Rattus norvegicus PNKD metallo-beta-lactamase domain containing (Pnkd)

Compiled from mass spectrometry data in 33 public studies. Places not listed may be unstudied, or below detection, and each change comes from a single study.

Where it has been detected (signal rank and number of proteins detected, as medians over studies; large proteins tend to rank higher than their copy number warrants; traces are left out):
atrial cardiomyocytes | no. 1500 of 4400 (1 study)
glomerulus | no. 2300 of 6200 (1 study)
right ventricle | no. 2100 of 5300 (1 study)
left ventricle | no. 2200 of 5400 (1 study)
heart left ventricle | no. 1700 of 3100 (2 studies, 1700 to 1800)
spinal cord | no. 2700 of 6900 (2 studies, 1500 to 3800)
cerebellum molecular layer | no. 2400 of 5100 (1 study)
oligodendrocyte precursor cells | no. 2000 of 3400 (1 study)
kidney | no. 3000 of 7600 (2 studies, 2600 to 3300)
liver | no. 2200 of 3900 (6 studies, 1700 to 2700)
cardiomyocytes | no. 2400 of 4700 (2 studies, 1800 to 3100)
cerebellar white matter | no. 2500 of 4900 (1 study)
frontal cortex | no. 2600 of 4800 (1 study)
right atrium | no. 2900 of 5700 (1 study)
heart | no. 2900 of 5500 (4 studies, 1500 to 3200)
hippocampus | no. 3000 of 5600 (5 studies, 2300 to 3400)
left atrium | no. 3000 of 5600 (1 study)
kidney tubules | no. 3200 of 5900 (1 study)
R28 cells | no. 2900 of 4200 (1 study)
trigeminal ganglion | no. 3300 of 4800 (1 study)

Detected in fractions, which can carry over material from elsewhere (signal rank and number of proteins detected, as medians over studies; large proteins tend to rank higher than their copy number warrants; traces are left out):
brain, synaptic vesicles | no. 950 of 3200 (1 study)
liver, microsomes | no. 1300 of 5400 (1 study)

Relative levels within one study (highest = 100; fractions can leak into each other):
right ventricle 100, left ventricle 100, left atrium 52, right atrium 45

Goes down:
neonatal rat ventricular myocytes in culture | Tbx18 transduction vs GFP transduction | 1.4-fold (n=5)

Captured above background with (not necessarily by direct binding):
streptavidin pull-downs of pacSph-labelled sphingolipid-protein complexes from Sgpl1-knockout rat Ins1E cells | UV crosslinking vs no UV, after pacSph labelling | 10-fold (n=4, technical repeats)

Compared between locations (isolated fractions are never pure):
heart tissue of rats | left atrium vs left ventricle | 1.9-fold lower (n=3)
heart tissue of rats | right atrium vs right ventricle | 2-fold lower (n=3)